== RBSN (Rabenosyn-5), Homo sapiens [Q9H1K0] ==

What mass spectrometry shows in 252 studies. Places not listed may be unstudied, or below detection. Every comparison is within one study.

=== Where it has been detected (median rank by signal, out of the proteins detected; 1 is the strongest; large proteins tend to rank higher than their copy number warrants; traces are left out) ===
• Panc 10.05 cells	no. 460 of 5500 (1 study)
• 2-cell embryo	no. 1200 of 6100 (1 study)
• germinal vesicle oocytes	no. 1400 of 6000 (1 study)
• iPSC-derived neuronal cells	no. 1800 of 7600 (1 study)
• iPSC-derived neural cells	no. 1900 of 8300 (1 study)
• prefrontal cortex	no. 2000 of 8500 (1 study)
• urothelial cells (Homo sapiens with BK polyomavirus)	no. 2100 of 7500 (1 study)
• urothelial cells	no. 2200 of 7500 (1 study)
• CA1 region of hippocampus	no. 1900 of 5300 (1 study)
• perirhinal cortex	no. 1800 of 4900 (1 study)
• entorhinal cortex	no. 2000 of 4800 (1 study)
• lentoid bodies	no. 2900 of 8700 (1 study)
• iPSC-derived astrocytes (Homo sapiens with JC polyomavirus)	no. 2800 of 7600 (1 study)
• synovial membrane	no. 2700 of 7000 (1 study)
• LGG275 astrocytoma cells	no. 2400 of 5300 (1 study)
• renal proximal tubular epithelial cells	no. 2900 of 7500 (1 study)
• SK-N-BE(2) cells	no. 2900 of 7600 (1 study)
• glioma stem cells	no. 3100 of 8500 (2 studies, 1500 to 4700)
• patient-derived glioblastoma cells	no. 2200 of 4100 (1 study)
• THP-1 macrophages	no. 2200 of 4000 (2 studies, 530 to 3800)
• MEL202 R625G-DEG cells	no. 3100 of 7900 (1 study)
• white matter	no. 2900 of 6900 (1 study)
• neurons	no. 2700 of 5800 (1 study)
• double-positive cells	no. 2700 of 5800 (1 study)
• kidney tubular epithelial cells	no. 3400 of 9200 (1 study)
• hippocampus	no. 2300 of 4200 (3 studies, 2300 to 2700)
• cerebral organoids	no. 3000 of 6800 (5 studies, 2200 to 3800)
• renal proximal tubular epithelial cells (Homo sapiens with BK polyomavirus)	no. 3100 of 7500 (1 study)
• MCF7 and T47D cells	no. 3100 of 7400 (1 study)
• mesangial cells	no. 3000 of 6800 (1 study)
• midbrain organoids	no. 2900 of 6300 (1 study)
• iPSC-derived midbrain progenitor cells	no. 3000 of 6700 (1 study)
• brain	no. 2800 of 5700 (2 studies, 2700 to 2900)
• cardiac organoids	no. 3000 of 6600 (1 study)
• induced neurons	no. 3300 of 7600 (3 studies, 2800 to 4500)
• middle temporal gyrus	no. 2200 of 3200 (1 study)
• embryoid bodies	no. 3300 of 7200 (1 study)
• cortical organoids	no. 2700 of 4900 (3 studies, 1800 to 2800)
• ARPE-19 cells	no. 3600 of 8300 (1 study)
• HMC3 cells	no. 3600 of 8200 (1 study)
• brain organoids (Homo sapiens with Oropouche virus)	no. 2900 of 5200 (1 study)
• SNU-387 cells	no. 3200 of 6300 (2 studies, 1800 to 4500)
• fibroblasts	no. 3400 of 7300 (1 study)
• HFFF-TERT fibroblasts (Homo sapiens with human cytomegalovirus)	no. 3400 of 7300 (1 study)
• pleura	no. 3000 of 5500 (1 study)
• A549 cells (Homo sapiens with Simian adenovirus Y25 with Severe acute respiratory syndrome coronavirus 2)	no. 3300 of 6400 (1 study)
• fibroblasts (Homo sapiens with Murine respirovirus)	no. 3500 of 7300 (1 study)
• telencephalic organoids	no. 3200 of 5900 (1 study)
• iPSC-derived cortical neurons	no. 3100 of 5500 (2 studies, 2200 to 3900)
• urinary bladder	no. 2800 of 4600 (1 study)
• SH-SY5Y cells	no. 4000 of 8700 (7 studies, 2900 to 5800)
• Flp-In T-REx 293 cells	no. 3900 of 8300 (1 study)
• blastocyst	no. 3200 of 5800 (1 study)
• synovial fibroblasts	no. 3300 of 6000 (1 study)
• mammary xenograft tumor (Homo sapiens with Mus musculus)	no. 3900 of 8100 (1 study)
• glioblastoma cells	no. 4000 of 8700 (2 studies, 3200 to 4800)
• 22Rv1 cells	no. 3700 of 7300 (1 study)
• HEK293T cells	no. 3700 of 7500 (14 studies, middle half 3100 to 4900)
• embryonic stem cells	no. 4200 of 9300 (2 studies, 3500 to 4900)
• iPSC-derived midbrain dopaminergic neurons	no. 3600 of 6800 (2 studies, 3300 to 3900)
• NB1 cells	no. 4000 of 8300 (2 studies, 3000 to 4900)
• medulloblastoma tumor	no. 4000 of 8300 (1 study)
• Hs 578T cells	no. 3200 of 5500 (1 study)
• MAST109 cells	no. 4100 of 8700 (1 study)
• MCF-7 cells	no. 3900 of 7600 (8 studies, middle half 3000 to 4600)
• HT-1080 cells	no. 4200 of 8900 (1 study)
• temporal cortex	no. 3100 of 4800 (2 studies, 2800 to 3400)
• 1321N1 cells	no. 4600 of 11000 (1 study)
• dentate gyrus	no. 3100 of 4900 (1 study)
• HFFF-TERT fibroblasts (Homo sapiens with Human betaherpesvirus 5)	no. 4000 of 7800 (1 study)
• lung	no. 4400 of 9800 (2 studies, 4100 to 4800)
• 1BR3-hTERT cells	no. 3900 of 7400 (1 study)
• iPSC-derived neurons	no. 3900 of 7600 (2 studies, 3700 to 4100)
• THP-1 macrophages (Homo sapiens with Vaccinia virus)	no. 3800 of 7200 (1 study)
• T47D cells	no. 3100 of 4800 (1 study)
• induced hepatocytes	no. 3500 of 5900 (1 study)
• left atrium	no. 3400 of 5300 (1 study)
• right atrium	no. 3400 of 5200 (2 studies, 3300 to 3400)
• D283 Med cells	no. 4600 of 9600 (1 study)
• iPSC-derived dopaminergic neurons	no. 4400 of 8800 (1 study)
• dermal microvascular endothelial cells	no. 3800 of 6500 (1 study)
• differentiated neural progenitor cells	no. 3700 of 5900 (1 study)
• Ewing sarcoma cells	no. 4100 of 7300 (1 study)
• medulloblastoma	no. 4200 of 7700 (2 studies, 3900 to 4500)
• MRC-5 cells	no. 3700 of 5900 (1 study)
• Mast97 cells	no. 4500 of 8700 (1 study)
• U937 cells	no. 4100 of 7300 (1 study)
• Calu-3 cells (Homo sapiens with Severe acute respiratory syndrome coronavirus 2)	no. 4200 of 7400 (1 study)
• iPSC-derived retinal pigment epithelium	no. 4200 of 7600 (1 study)
• Huh7 cells	no. 4800 of 9800 (3 studies, 4700 to 5500)
• head and neck squamous cell carcinoma tumor	no. 4700 of 9200 (1 study)
• LS180 cells	no. 5100 of 11000 (1 study)
• KCNR cells	no. 4600 of 8700 (1 study)
• foreskin fibroblasts	no. 4200 of 7200 (1 study)
• cerebral cortex	no. 3700 of 5600 (3 studies, 2600 to 3800)
• neural progenitor cells	no. 4000 of 6700 (2 studies, 3400 to 4600)
• RKO cells	no. 4200 of 7100 (2 studies, 3700 to 4600)
• MRC-5 cells (Homo sapiens with Simian adenovirus Y25 with Severe acute respiratory syndrome coronavirus 2)	no. 3800 of 5900 (1 study)
• substantia nigra	no. 3600 of 5200 (1 study)
• VCaP cells	no. 4200 of 7100 (1 study)
• articular chondrocytes	no. 4200 of 7200 (1 study)
• cervical squamous cell carcinoma cells	no. 4000 of 6300 (1 study)
• PC-3 cells	no. 4600 of 8300 (2 studies, 4200 to 4900)
• cancer cell lines	no. 4300 of 7300 (1 study)
• breast	no. 4300 of 7300 (1 study)
• NCI-H1975 cells	no. 4500 of 7900 (1 study)
• hippocampal graft (Homo sapiens with Mus musculus)	no. 4500 of 7600 (1 study)
• MM.1S cells	no. 4500 of 7600 (2 studies, 4300 to 4700)
• induced pluripotent stem cells	no. 4500 of 7800 (7 studies, 3700 to 5500)
• BLM cells	no. 4500 of 7700 (1 study)
• choroid plexus organoids	no. 4100 of 6300 (1 study)
• BT-549 cells	no. 4500 of 7500 (1 study)
• MFM223 and MDA-MB-231 cells	no. 4400 of 6900 (1 study)
• 293T cells (Homo sapiens with Severe acute respiratory syndrome coronavirus 2)	no. 4600 of 7600 (1 study)
• HEK293 cells	no. 4700 of 8200 (13 studies, middle half 4100 to 5300)
• pancreatic tumor	no. 4800 of 8200 (2 studies, 4700 to 4900)
• iPSC-derived cardiomyocytes	no. 4100 of 6200 (3 studies, 2200 to 6200)
• SaOS-2 cells	no. 4400 of 7000 (1 study)
• esophagus	no. 4100 of 6000 (1 study)
• GSC456 glioblastoma stem cells	no. 4400 of 7000 (1 study)
• SUM159PT cells	no. 4400 of 6800 (2 studies, 3800 to 5000)
• Huh7 cells (Homo sapiens with Severe acute respiratory syndrome coronavirus 2)	no. 4600 of 7600 (1 study)
• Merkel cell carcinoma xenograft tumor (Homo sapiens with Mus musculus)	no. 5500 of 11000 (1 study)
• 293T cells	no. 4600 of 7600 (1 study)
• N/TERT-1 keratinocytes	no. 4400 of 6900 (1 study)
• MCF10A cells	no. 4900 of 8400 (2 studies, 3900 to 5900)
• MDA-MB-231 cells	no. 5000 of 8500 (6 studies, 3100 to 5300)
• mesenchymal stem cells	no. 4500 of 6900 (2 studies, 4400 to 4600)
• Flp-In 293 cells	no. 4700 of 7700 (1 study)
• Jurkat cells	no. 4700 of 7600 (2 studies, 4700 to 4800)
• MDA-MB-468 cells	no. 5600 of 11000 (1 study)
• LM2 cells	no. 4700 of 7400 (1 study)
• IMR-90 cells	no. 5100 of 8800 (1 study)
• hTERT RPE-1 cells	no. 4800 of 7800 (2 studies, 3900 to 5700)
• A549-ACE2 cells (Homo sapiens with Severe acute respiratory syndrome coronavirus 2)	no. 4400 of 6300 (1 study)
• K562 cells	no. 4800 of 7700 (7 studies, 4100 to 5700)
• SK-MEL-28 cells	no. 5800 of 11000 (1 study)
• OCI-Ly1 cells	no. 4900 of 7900 (1 study)
• HFFF2 cells	no. 4600 of 6700 (1 study)
• iPSC-derived macrophages	no. 5400 of 9100 (1 study)
• metastatic pancreatic ductal adenocarcinoma tumor	no. 4800 of 7000 (1 study)
• A549 cells	no. 5100 of 8000 (9 studies, middle half 3300 to 5400)
• LPS141 cells	no. 5200 of 8200 (1 study)
• HCT116 cells	no. 5200 of 8300 (5 studies, 4600 to 5500)
• retinal pigment epithelium	no. 4800 of 7100 (1 study)
• iPSC-derived endothelial cells	no. 4700 of 6700 (1 study)
• SK-MEL-147 cells	no. 5100 of 8000 (1 study)
• ovarian tumor	no. 5400 of 8900 (1 study)
• trophectoderm-like cells	no. 5400 of 8600 (1 study)
• A375 cells	no. 5200 of 8100 (3 studies, 3200 to 5400)
• SK-MEL-2 cells	no. 5200 of 8000 (1 study)
• A2780 cells	no. 5000 of 7300 (1 study)
• valve interstitial cells	no. 5100 of 7600 (1 study)
• T-ALL cells	no. 5000 of 7500 (1 study)
• PSN1 cells	no. 5500 of 8900 (1 study)
• LS1034 cells	no. 5300 of 7900 (1 study)
• A549 cells (Homo sapiens with Influenza A virus)	no. 5600 of 8800 (2 studies, 5600 to 5700)
• U2OS cells	no. 5600 of 8300 (4 studies, 3700 to 6100)
• HAP1 cells	no. 5600 of 8100 (4 studies, 4300 to 6100)
• LNCaP cells	no. 5800 of 8800 (1 study)
• HEK293 Flp-In cells	no. 5700 of 8400 (1 study)
• COR-L24 cells	no. 5900 of 8500 (1 study)
• NCI-H660 cells	no. 6200 of 9500 (1 study)
• HUVEC	no. 5900 of 8500 (1 study)
• T-REx-293 cells	no. 6100 of 8900 (1 study)
• colorectal tumor	no. 6700 of 10000 (1 study)
• prostate cancer cells	no. 6600 of 9600 (1 study)

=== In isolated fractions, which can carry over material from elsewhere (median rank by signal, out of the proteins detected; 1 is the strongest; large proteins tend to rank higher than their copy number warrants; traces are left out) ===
• angular gyrus, sarkosyl-insoluble fraction	no. 1800 of 7500 (1 study)

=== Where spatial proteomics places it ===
• nucleus (UniProt gives cell membrane and early endosome membrane)	NCI-H1975 cells, NCI-H727 cells
• cytosol (UniProt gives cell membrane and early endosome membrane)	SGBS preadipocytes, A549 cells

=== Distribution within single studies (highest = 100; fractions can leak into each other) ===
• T47D cells 100, MCF7 cells 71, HCC1143 cells 59, BT-20 cells 57, down to SUM149PT cells 40
• SUM185PE cells 100, HCC1599 cells 80, MDA-MB-231 cells 78, HCC1937 cells 75, down to HCC2157 cells 57
• RPMI-8402 cells 100, TALL-104 cells 96, COG-LL-355h cells 90, CCRF-SB cells 83, down to NALM-16 cells 32
• Panc 10.05 cells 100, HPAC cells 1, PANC-1 cells 1, MIA PaCa-2 cells 1, down to AsPC-1 cells 1

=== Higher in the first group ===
• day 43 vs day 0 of differentiation [human cerebral organoids derived from stem cells]: 1.4-fold (n=4)
• day 70 vs day 0 of differentiation [human cerebral organoids derived from stem cells]: 1.5-fold (n=4)
• day 120 vs day 0 of differentiation [human cerebral organoids derived from stem cells]: 1.5-fold (n=4)
• cortical organoids (IDMA medium) vs undifferentiated iPSCs [10-week cortical organoids differentiated from human induced pluripotent stem cells vs human induced pluripotent stem cells (UCLiOO017-A-1 line)]: 6.8-fold (n=3)
• 14 days of differentiation (PBS) vs undifferentiated [human neural stem cells differentiated in culture for 14 days vs human neural stem cells in culture]: 1.8-fold (n=3)
• Ngn2-induced neurons (18 days) vs hiPSCs [human hiPSC-derived Ngn2-induced neurons vs human hiPSCs]: 3.4-fold (n=2)
• day 1 vs day 0 of neuronal differentiation [H9 human embryonic stem cells differentiating into induced neurons by NGN2 induction]: 1.4-fold (n=2)
• day 2 vs day 0 of neuronal differentiation [H9 human embryonic stem cells differentiating into induced neurons by NGN2 induction]: 1.6-fold (n=2)
• day 4 vs day 0 of neuronal differentiation [H9 human embryonic stem cells differentiating into induced neurons by NGN2 induction]: 1.7-fold (n=2)
• day 6 vs day 0 of neuronal differentiation [H9 human embryonic stem cells differentiating into induced neurons by NGN2 induction]: 1.7-fold (n=2); this study has 3 more such comparisons
• day 7 of neuronal induction vs undifferentiated iPSCs [human iPSC-derived cells carrying doxycycline-inducible NGN2, cultured feeder-free]: 2.3-fold (n=3)
• day 14 of neuronal induction vs undifferentiated iPSCs [human iPSC-derived cells carrying doxycycline-inducible NGN2, cultured feeder-free]: 2.3-fold (n=3)
• day 10 of neuronal differentiation vs undifferentiated iPSCs [human KOLF2.1J iPSCs differentiated into neurons in culture]: 1.6-fold (n=5)
• day 14 of neuronal differentiation vs undifferentiated iPSCs [human KOLF2.1J iPSCs differentiated into neurons in culture]: 1.8-fold (n=5)
• 500 nM brequinar (7 days) vs DMSO [human PaTu-8902 pancreatic cancer cells]: 1.4-fold (n=3)
• 5 uM brequinar (7 days) vs DMSO [human PaTu-8902 pancreatic cancer cells]: 1.4-fold (n=3)
• PC3 prostate cancer cells vs benign RWPE-1 cells, both in MEM [human PC3 prostate cancer cells vs human RWPE-1 benign prostate epithelial cells]: 2.2-fold (n=3)
• day 3 vs day 0 of neuronal induction, 2D culture [human ReNcell neural stem cells differentiated into neurons]: 1.6-fold (n=2)
• day 8 vs day 0 of neuronal induction, 2D culture [human ReNcell neural stem cells differentiated into neurons]: 2.2-fold (n=2)
• day 18 vs day 0 of neuronal induction, 2D culture [human ReNcell neural stem cells differentiated into neurons]: 2.1-fold (n=2)
• day 3 vs day 0 of neuronal induction, 3D culture [human ReNcell neural stem cells differentiated into neurons]: 1.5-fold (n=2); this study has 2 more such comparisons
• CTCF degradation by IAA (48 h) vs untreated [human SEM B-cell acute lymphoblastic leukemia cells carrying an auxin-inducible degron on CTCF]: 1.4-fold (n=3)
• differentiated vs undifferentiated, wild type [human SH-SY5Y neuroblastoma cells]: 2.6-fold (n=3)
• aging vs control [human WI-38 fibroblast cells]: 1.5-fold

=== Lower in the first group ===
• EBV infection (4 days) vs uninfected [primary B cells isolated from human peripheral blood and cultured]: 1.8-fold (n=3)
• EBV infection (7 days) vs uninfected [primary B cells isolated from human peripheral blood and cultured]: 2-fold (n=3)
• cerebral amyloid angiopathy vs non-demented controls (Braak 0-3) [frontal cortex tissue homogenates from human donors]: 1.8-fold (n=5)
• BRG1 knockout after 8 months vs early time point [human HCT116 colorectal cancer cells]: 1.3-fold (n=2)
• indisulam (24 h) vs DMSO [human HCT116 cells]: 1.7-fold (n=6)
• cysteine-free medium vs complete medium (24 h) [human HEK293T cells]: 1.6-fold (n=4)
• MG132 vs DMSO in cysteine-free medium [human HEK293T cells]: 1.7-fold (n=4)
• lesional vs non-lesional skin of psoriasis patients [laser-microdissected inner epidermis (excluding stratum corneum) of human skin biopsies]: 1.5-fold (n=8)
• chronic BRAF-inhibitor resistant vs parental, both DMSO-treated [human K029A melanoma cells]: 1.5-fold (n=3)
• vvDD-IL2 vaccinia virus infection vs mock [human PANC-1 pancreatic carcinoma cells]: 1.4-fold (n=4)
• H2O2 (60 min) vs untreated [chromatin fraction of human U2OS cells]: 1.7-fold (n=4)
• TBXT-inhibiting DARPin D4 vs control DARPin E3_5, both with non-targeting sgRNA [human UM-Chor1 chordoma cells expressing Cas9]: 1.5-fold (n=3)

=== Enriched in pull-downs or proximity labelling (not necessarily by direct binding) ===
• DOR-APEX2 pull-down vs cytoplasmic GFP-APEX2 pull-down, both with non-targeting siRNA [streptavidin pull-downs of APEX2-biotinylated proteins from human HEK293 Flp-In cells]: 2.7-fold (n=3)
• PSMA4-BirA* pull-down vs BirA* alone [streptavidin pull-downs from human HEK293T (Flp-In T-REx 293) cells with tetracycline-induced expression of the biotin ligase BirA*, grown with biotin]: 2.4-fold (n=4)
• PSMC2-BirA* pull-down vs BirA* alone [streptavidin pull-downs from human HEK293T (Flp-In T-REx 293) cells with tetracycline-induced expression of the biotin ligase BirA*, grown with biotin]: 4.9-fold (n=4)
• endosome APEX2 (2xFYVE) vs cytosolic APEX2 (NES) [streptavidin pull-downs of APEX2-biotinylated proteins from human HEK293T cells]: 3.3-fold (n=3)
• wild-type ZFP36L1-APEX2 pull-down vs GFP-APEX2 control [streptavidin pull-downs of APEX2-labelled proteins from human HEK293T cells expressing APEX2 fusion constructs]: 4.1-fold (n=3)
• BioID2-LRRK2 pull-down vs BioID2 tag alone [BioID2 streptavidin pull-downs from human HEK293T cells]: 5-fold (n=9)
• EPHA2-BirA*-FLAG BioID vs YFP-BirA*-FLAG control [streptavidin pull-downs from human HEK293 T-REx cells expressing BirA*-FLAG fusions, induced with tetracycline and treated with biotin]: 9.8-fold (n=3)

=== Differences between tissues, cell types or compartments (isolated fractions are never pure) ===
• nucleus vs cytosol, resting cells [Homo sapiens CD4+ T cells]: 3.1-fold lower (n=3)
• membrane/organelle fraction vs cytosol, resting cells [Homo sapiens CD4+ T cells]: 1.9-fold lower (n=3)
• microsomes vs cell lysate [human HEK293T cells expressing cleavable epitope-tagged REEP5]: 1.7-fold lower (n=3)
• hSYN1::dTomato+ neurons vs SOX2::EGFP+ progenitors at day 40 [Homo sapiens]: 1.5-fold higher (n=3)
• fibroblast-like synoviocytes vs mesenchymal stromal cells [Homo sapiens]: 2.6-fold higher (n=5)

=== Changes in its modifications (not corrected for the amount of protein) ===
• S219 phosphorylation (Q9H1K0): CT45 siRNA vs control siRNA, untreated [human 59M ovarian cancer cells]: 2-fold higher (n=4)
• S219 phosphorylation (Q9H1K0): cisplatin for 24 h vs untreated, V5-CT45 cells [human OVCAR5 ovarian cancer cells]: 3-fold higher (n=4)
• S226 phosphorylation (Q9H1K0): differentiated adipocytes (solvent) vs preadipocytes [differentiated human SGBS adipocytes at day 12 vs human SGBS preadipocytes]: quantified only in solvent (n=4)
• S230 phosphorylation (Q9H1K0): 4 days vs 0 min of differentiation [human pluripotent stem cells differentiating into cerebral organoids]: 1.3-fold higher (n=4)
• S230 phosphorylation (Q9H1K0): 8 days vs 0 min of differentiation [human pluripotent stem cells differentiating into cerebral organoids]: 1.3-fold higher (n=4)
• S429 phosphorylation (Q9H1K0): 30 min anti-IgM stimulation vs unstimulated, both with DMSO solvent [human BL-2 Burkitt lymphoma cells]: 1.6-fold higher (n=2)
• S548 phosphorylation (Q9H1K0): hypoxia and glucose deprivation vs normoxia and glucose-replete [human 5637 bladder cancer cells]: 2.7-fold higher (n=3)
• S548 phosphorylation (Q9H1K0): Salmonella infection (30 min) vs uninfected [human HCT116 cells]: 2.2-fold higher (n=3)
• S548 phosphorylation (Q9H1K0): Salmonella infection (2 h) vs uninfected [human HCT116 cells]: 1.6-fold higher (n=3)
• S548 phosphorylation (Q9H1K0): hypoxia and glucose deprivation vs normoxia and glucose-replete [human T24 bladder cancer cells]: 2.2-fold higher (n=3)
• S578 phosphorylation (Q9H1K0): 10% serum (10 min) vs untreated [human cardiac myocytes (HCM) in culture]: 2.1-fold lower (n=4)
• T588 phosphorylation (Q9H1K0): 10% serum (10 min) vs untreated [human cardiac myocytes (HCM) in culture]: 1.9-fold higher (n=4)
• T588 phosphorylation (Q9H1K0): 10% serum (10 min) vs untreated [human HaCaT cells]: 4.9-fold higher (n=4)
• T588 phosphorylation (Q9H1K0): 10% serum (10 min) vs untreated [human ML-1 cells]: 19-fold higher (n=4)